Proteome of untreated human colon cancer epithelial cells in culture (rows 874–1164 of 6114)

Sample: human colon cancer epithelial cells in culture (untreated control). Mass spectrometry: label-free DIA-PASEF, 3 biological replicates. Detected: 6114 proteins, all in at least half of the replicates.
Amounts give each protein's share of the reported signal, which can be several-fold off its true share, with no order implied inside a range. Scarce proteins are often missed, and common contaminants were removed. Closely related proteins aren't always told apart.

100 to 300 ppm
ABCF2 (ATP-binding cassette sub-family F member 2)
ACADM (Medium-chain specific acyl-CoA dehydrogenase, mitochondrial)
ACADVL (Very long-chain specific acyl-CoA dehydrogenase, mitochondrial)
ACIN1 (Apoptotic chromatin condensation inducer in the nucleus)
ACP1 (Low molecular weight phosphotyrosine protein phosphatase)
ACTBL2 (Beta-actin-like protein 2)
ACTR2 (Actin-related protein 2)
ADAR (Double-stranded RNA-specific adenosine deaminase)
ADRM1 (Proteasomal ubiquitin receptor ADRM1)
AIMP1 (Aminoacyl tRNA synthase complex-interacting multifunctional protein 1)
AKAP13 (A-kinase anchor protein 13)
AKR7A2 (Aflatoxin B1 aldehyde reductase member 2)
ALDH18A1 (Delta-1-pyrroline-5-carboxylate synthase)
ALDH7A1 (Alpha-aminoadipic semialdehyde dehydrogenase)
ALDOC (Fructose-bisphosphate aldolase C)
ANK3 (Ankyrin-3)
ANXA4 (Annexin A4)
ANXA7 (Annexin A7)
AP3S1 (AP-3 complex subunit sigma-1)
ARHGEF1 (Rho guanine nucleotide exchange factor 1)
ARL1 (ADP-ribosylation factor-like protein 1)
ARPC1B (Actin-related protein 2/3 complex subunit 1B)
ARPC2 (Actin-related protein 2/3 complex subunit 2)
ARPC3 (Actin-related protein 2/3 complex subunit 3)
ARPC4 (Actin-related protein 2/3 complex subunit 4)
ARPP19 (cAMP-regulated phosphoprotein 19)
ATP5F1C (ATP synthase F(1) complex subunit gamma, mitochondrial)
ATP5MG (ATP synthase F(0) complex subunit g, mitochondrial)
ATP5PF (ATP synthase peripheral stalk subunit F6, mitochondrial)
ATP6V1B2 (V-type proton ATPase subunit B, brain isoform)
ATR (Serine/threonine-protein kinase ATR)
ATXN2L (Ataxin-2-like protein)
BAG5 (BAG family molecular chaperone regulator 5)
BICD1 (Protein bicaudal D homolog 1)
BID (BH3-interacting domain death agonist)
BLMH (Bleomycin hydrolase)
BZW2 (eIF5-mimic protein 1)
C11orf98 (Uncharacterized protein C11orf98)
CA2 (Carbonic anhydrase 2)
CAMK2D (Calcium/calmodulin-dependent protein kinase type II subunit delta)
CAPN2 (Calpain-2 catalytic subunit)
CARHSP1 (Calcium-regulated heat-stable protein 1)
CARMIL2 (Capping protein, Arp2/3 and myosin-I linker protein 2)
CBX5 (Chromobox protein homolog 5)
CCDC124 (Coiled-coil domain-containing protein 124)
CCDC25 (Coiled-coil domain-containing protein 25)
CCDC47 (PAT complex subunit CCDC47)
CD2AP (CD2-associated protein)
CD2BP2 (CD2 antigen cytoplasmic tail-binding protein 2)
CHD4 (Chromodomain-helicase-DNA-binding protein 4)
CHMP4B (Charged multivesicular body protein 4b)
CHMP5 (Charged multivesicular body protein 5)
CKAP4 (Cytoskeleton-associated protein 4)
CKS1B (Cyclin-dependent kinases regulatory subunit 1)
CLIC4 (Chloride intracellular channel protein 4)
CLTA (Clathrin light chain A)
COMMD3 (COMM domain-containing protein 3)
COX5A (Cytochrome c oxidase subunit 5A, mitochondrial)
CPNE1 (Copine-1)
CPSF6 (Cleavage and polyadenylation specificity factor subunit 6)
CRK (Adapter molecule crk)
CRKL (Crk-like protein)
CRTC1 (CREB-regulated transcription coactivator 1)
CSNK1A1 (Casein kinase I isoform alpha)
CSNK2A1 (Casein kinase II subunit alpha)
CSRP1 (Cysteine and glycine-rich protein 1)
CYRIB (CYFIP-related Rac1 interactor B)
DAD1 (Dolichyl-diphosphooligosaccharide--protein glycosyltransferase subunit DAD1)
DBNL (Drebrin-like protein)
DCXR (L-xylulose reductase)
DDB2 (DNA damage-binding protein 2)
DDX19A (ATP-dependent RNA helicase DDX19A)
DDX46 (Probable ATP-dependent RNA helicase DDX46)
DFFA (DNA fragmentation factor subunit alpha)
DGKA (Diacylglycerol kinase alpha)
DHFR (Dihydrofolate reductase)
DKC1 (H/ACA ribonucleoprotein complex subunit DKC1)
DNAJA2 (DnaJ homolog subfamily A member 2)
DNAJC7 (DnaJ homolog subfamily C member 7)
DNAJC9 (DnaJ homolog subfamily C member 9)
DNM1L (Dynamin-1-like protein)
DPP3 (Dipeptidyl peptidase 3)
DSCC1 (Sister chromatid cohesion protein DCC1)
EIF2B1 (Translation initiation factor eIF2B subunit alpha)
EIF3H (Eukaryotic translation initiation factor 3 subunit H)
EIF3K (Eukaryotic translation initiation factor 3 subunit K)
EIF4G2 (Eukaryotic translation initiation factor 4 gamma 2)
ELAC2 (Zinc phosphodiesterase ELAC protein 2)
ENAH (Protein enabled homolog)
EPB41L2 (Band 4.1-like protein 2)
EPCAM (Epithelial cell adhesion molecule)
ESD (S-formylglutathione hydrolase)
ETF1 (Eukaryotic peptide chain release factor subunit 1)
FARSA (Phenylalanine--tRNA ligase alpha subunit)
FDXR (NADPH:adrenodoxin oxidoreductase, mitochondrial)
FKBP1A (Peptidyl-prolyl cis-trans isomerase FKBP1A)
FLNC (Filamin-C)
FTH1 (Ferritin heavy chain)
FTSJ3 (pre-rRNA 2'-O-ribose RNA methyltransferase FTSJ3)
FUBP3 (Far upstream element-binding protein 3)
FXR1 (RNA-binding protein FXR1)
FXR2 (RNA-binding protein FXR2)
GBE1 (1,4-alpha-glucan-branching enzyme)
GCN1 (Stalled ribosome sensor GCN1)
GDA (Guanine deaminase)
GDI1 (Rab GDP dissociation inhibitor alpha)
GFPT1 (Glutamine--fructose-6-phosphate aminotransferase [isomerizing] 1)
GGCT (Gamma-glutamylcyclotransferase)
GLRX3 (Glutaredoxin-3)
GLUD1 (Glutamate dehydrogenase 1, mitochondrial)
GOPC (Golgi-associated PDZ and coiled-coil motif-containing protein)
GORASP2 (Golgi reassembly-stacking protein 2)
GOT2 (Aspartate aminotransferase, mitochondrial)
GRB2 (Growth factor receptor-bound protein 2)
GRHPR (Glyoxylate reductase/hydroxypyruvate reductase)
GSN (Gelsolin)
GSPT1 (Eukaryotic peptide chain release factor GTP-binding subunit ERF3A)
GSS (Glutathione synthetase)
GSTK1 (Glutathione S-transferase kappa 1)
GTPBP4 (GTP-binding protein 4)
HADHB (Trifunctional enzyme subunit beta, mitochondrial)
HIGD1A (HIG1 domain family member 1A, mitochondrial)
HNRNPH2 (Heterogeneous nuclear ribonucleoprotein H2)
HNRNPUL2 (Heterogeneous nuclear ribonucleoprotein U-like protein 2)
HSD17B10 (3-hydroxyacyl-CoA dehydrogenase type-2)
HSPA4L (Heat shock 70 kDa protein 4L)
HYPK (Huntingtin-interacting protein K)
IDE (Insulin-degrading enzyme)
IGBP1 (Immunoglobulin-binding protein 1)
IL18 (Interleukin-18)
IMPA1 (Inositol monophosphatase 1)
IPO7 (Importin-7)
ISOC1 (Isochorismatase domain-containing protein 1)
ITGA3 (Integrin alpha-3)
JPT2 (Jupiter microtubule associated homolog 2)
JUP (Junction plakoglobin)
KDM1A (Lysine-specific histone demethylase 1A)
KPNA3 (Importin subunit alpha-4)
KRR1 (KRR1 small subunit processome component homolog)
LAMP1 (Lysosome-associated membrane glycoprotein 1)
LAMTOR5 (Ragulator complex protein LAMTOR5)
LLPH (Protein LLP homolog)
LRRFIP1 (Leucine-rich repeat flightless-interacting protein 1)
LSM12 (Protein LSM12)
LSM2 (U6 snRNA-associated Sm-like protein LSm2)
LYAR (Cell growth-regulating nucleolar protein)
LYPLA1 (Acyl-protein thioesterase 1)
MAP2K2 (Dual specificity mitogen-activated protein kinase kinase 2)
MARS1 (Methionine--tRNA ligase, cytoplasmic)
MAT2B (Methionine adenosyltransferase 2 subunit beta)
ME1 (NADP-dependent malic enzyme)
MID1 (E3 ubiquitin-protein ligase Midline-1)
MPP1 (55 kDa erythrocyte membrane protein)
MRPL19 (Large ribosomal subunit protein bL19m)
MRPS22 (Small ribosomal subunit protein mS22)
MRPS26 (Small ribosomal subunit protein mS26)
MRPS27 (Small ribosomal subunit protein mS27)
MRRF (Ribosome-recycling factor, mitochondrial)
MTDH (Protein LYRIC)
MTHFD1L (Monofunctional C1-tetrahydrofolate synthase, mitochondrial)
MYDGF (Myeloid-derived growth factor)
NAA10 (N-alpha-acetyltransferase 10)
NAA15 (N-alpha-acetyltransferase 15, NatA auxiliary subunit)
NAE1 (NEDD8-activating enzyme E1 regulatory subunit)
NAMPT (Nicotinamide phosphoribosyltransferase)
NDUFA9 (NADH dehydrogenase [ubiquinone] 1 alpha subcomplex subunit 9, mitochondrial)
NDUFB10 (NADH dehydrogenase [ubiquinone] 1 beta subcomplex subunit 10)
NDUFS1 (NADH-ubiquinone oxidoreductase 75 kDa subunit, mitochondrial)
NDUFS2 (NADH dehydrogenase [ubiquinone] iron-sulfur protein 2, mitochondrial)
NDUFV2 (NADH dehydrogenase [ubiquinone] flavoprotein 2, mitochondrial)
NIBAN2 (Protein Niban 2)
NIF3L1 (NIF3-like protein 1)
NIFK (MKI67 FHA domain-interacting nucleolar phosphoprotein)
NLN (Neurolysin, mitochondrial)
NMT1 (Glycylpeptide N-tetradecanoyltransferase 1)
NOMO2 (BOS complex subunit NOMO2)
NOSIP (Nitric oxide synthase-interacting protein)
NSDHL (Sterol-4-alpha-carboxylate 3-dehydrogenase, decarboxylating)
NUCB1 (Nucleobindin-1)
NUP37 (Nucleoporin Nup37)
NXN (Nucleoredoxin)
P4HA1 (Prolyl 4-hydroxylase subunit alpha-1)
PAFAH1B3 (Platelet-activating factor acetylhydrolase IB subunit alpha1)
PAIP1 (Polyadenylate-binding protein-interacting protein 1)
PAK2 (Serine/threonine-protein kinase PAK 2)
PALM3 (Paralemmin-3)
PAPSS1 (Bifunctional 3'-phosphoadenosine 5'-phosphosulfate synthase 1)
PDHB (Pyruvate dehydrogenase E1 component subunit beta, mitochondrial)
PDP1 ([Pyruvate dehydrogenase [acetyl-transferring]]-phosphatase 1, mitochondrial)
PES1 (Pescadillo homolog)
PFDN1 (Prefoldin subunit 1)
PFDN4 (Prefoldin subunit 4)
PGAM5 (Serine/threonine-protein phosphatase PGAM5, mitochondrial)
PGRMC1 (Membrane-associated progesterone receptor component 1)
PIN4 (Peptidyl-prolyl cis-trans isomerase NIMA-interacting 4)
PIR (Pirin)
PLCB3 (1-phosphatidylinositol 4,5-bisphosphate phosphodiesterase beta-3)
POGLUT1 (Protein O-glucosyltransferase 1)
POLR2C (DNA-directed RNA polymerase II subunit RPB3)
PPID (Peptidyl-prolyl cis-trans isomerase D)
PPIL1 (Peptidyl-prolyl cis-trans isomerase-like 1)
PPME1 (Protein phosphatase methylesterase 1)
PPP1CA (Serine/threonine-protein phosphatase PP1-alpha catalytic subunit)
PPP2R2A (Serine/threonine-protein phosphatase 2A 55 kDa regulatory subunit B alpha isoform)
PPP3CA (Protein phosphatase 3 catalytic subunit alpha)
PRDX4 (Peroxiredoxin-4)
PREP (Prolyl endopeptidase)
PRKACA (cAMP-dependent protein kinase catalytic subunit alpha)
PRKAR1A (cAMP-dependent protein kinase type I-alpha regulatory subunit)
PSMB6 (Proteasome subunit beta type-6)
PSMC6 (26S proteasome regulatory subunit 10B)
PSMD4 (26S proteasome non-ATPase regulatory subunit 4)
PSMD7 (26S proteasome non-ATPase regulatory subunit 7)
PTMS (Parathymosin)
PYGB (Glycogen phosphorylase, brain form)
PYM1 (Partner of Y14 and mago)
RAB1A (Ras-related protein Rab-1A)
RAB5B (Ras-related protein Rab-5B)
RAB6A (Ras-related protein Rab-6A)
RFC2 (Replication factor C subunit 2)
RICTOR (Rapamycin-insensitive companion of mTOR)
RPIA (Ribose-5-phosphate isomerase)
RPL9 (Large ribosomal subunit protein uL6)
RPS17 (Small ribosomal subunit protein eS17)
RRM1 (Ribonucleoside-diphosphate reductase large subunit)
RRM2 (Ribonucleoside-diphosphate reductase subunit M2)
RRP15 (RRP15-like protein)
S100A13 (Protein S100-A13)
S100A14 (Protein S100-A14)
SDHA (Succinate dehydrogenase [ubiquinone] flavoprotein subunit, mitochondrial)
SEC61B (Protein transport protein Sec61 subunit beta)
SEPTIN11 (Septin-11)
SERPINB1 (Leukocyte elastase inhibitor)
SERPINB5 (Serpin B5)
SERPINB6 (Serpin B6)
SF3B4 (Splicing factor 3B subunit 4)
SLC1A5 (Neutral amino acid transporter B(0))
SLC3A2 (Amino acid transporter heavy chain SLC3A2)
SLIRP (SRA stem-loop-interacting RNA-binding protein, mitochondrial)
SMS (Spermine synthase)
SND1 (Staphylococcal nuclease domain-containing protein 1)
SNRNP200 (U5 small nuclear ribonucleoprotein 200 kDa helicase)
SNRPB (Small nuclear ribonucleoprotein-associated proteins B and B')
SNX3 (Sorting nexin-3)
SNX5 (Sorting nexin-5)
SOD2 (Superoxide dismutase [Mn], mitochondrial)
SORBS3 (Vinexin)
SPTBN1 (Spectrin beta chain, non-erythrocytic 1)
SQSTM1 (Sequestosome-1)
SRP68 (Signal recognition particle subunit SRP68)
SRP72 (Signal recognition particle subunit SRP72)
SRPRB (Signal recognition particle receptor subunit beta)
STAM (Signal transducing adapter molecule 1)
STARD7 (StAR-related lipid transfer protein 7, mitochondrial)
STAU1 (Double-stranded RNA-binding protein Staufen homolog 1)
SUGP1 (SURP and G-patch domain-containing protein 1)
SUGT1 (Protein SGT1 homolog)
TARDBP (TAR DNA-binding protein 43)
TAX1BP3 (Tax1-binding protein 3)
TCOF1 (Treacle protein)
THOP1 (Thimet oligopeptidase)
TK1 (Thymidine kinase, cytosolic)
TKFC (Triokinase/FMN cyclase)
TLN1 (Talin-1)
TMED7 (Transmembrane emp24 domain-containing protein 7)
TMOD3 (Tropomodulin-3)
TNPO1 (Transportin-1)
TOMM40 (Mitochondrial import receptor subunit TOM40 homolog)
TOMM70 (Mitochondrial import receptor subunit TOM70)
TRIM72 (Tripartite motif-containing protein 72)
TSC22D4 (TSC22 domain family protein 4)
TSN (Translin)
TSR1 (Pre-rRNA-processing protein TSR1 homolog)
TWF1 (Twinfilin-1)
TXNDC17 (Thioredoxin domain-containing protein 17)
U2AF1 (Splicing factor U2AF 35 kDa subunit)
UBE4A (Ubiquitin conjugation factor E4 A)
UBFD1 (Ubiquitin domain-containing protein UBFD1)
UBXN1 (UBX domain-containing protein 1)
UCHL3 (Ubiquitin carboxyl-terminal hydrolase isozyme L3)
UGDH (UDP-glucose 6-dehydrogenase)
UQCRC1 (Cytochrome b-c1 complex subunit 1, mitochondrial)
UQCRFS1 (Cytochrome b-c1 complex subunit Rieske, mitochondrial)
USP7 (Ubiquitin carboxyl-terminal hydrolase 7)
USP9X (Ubiquitin carboxyl-terminal hydrolase 9X)
VAMP3 (Vesicle-associated membrane protein 3)
VPS26A (Vacuolar protein sorting-associated protein 26A)
VPS35 (Vacuolar protein sorting-associated protein 35)
WDR12 (Ribosome biogenesis protein WDR12)
XPNPEP1 (Xaa-Pro aminopeptidase 1)
ZYX (Zyxin)